# Nlrp12 – NACHT, LRR and PYD domains-containing protein 12, Mus musculus [E9Q5R7]

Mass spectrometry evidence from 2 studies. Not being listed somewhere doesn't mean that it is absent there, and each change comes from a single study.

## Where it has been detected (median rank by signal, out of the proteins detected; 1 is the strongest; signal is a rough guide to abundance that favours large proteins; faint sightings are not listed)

• round spermatids; #960 of 7000 (1 study)
• spermatocytes; #2500 of 7000 (1 study)
• spermatogonia; #2800 of 7300 (1 study)

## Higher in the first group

• sorted male germ cells from mouse testis; zygotene vs leptotene spermatocytes: 1.5x (n=3)
• sorted male germ cells from mouse testis; early pachytene vs zygotene spermatocytes: 1.6x (n=3)

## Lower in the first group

• livers of adult female mice after 24 h fasting; hepatocyte Tsc1 knockout with RagA GTP vs wild type: 1.7x (n=4)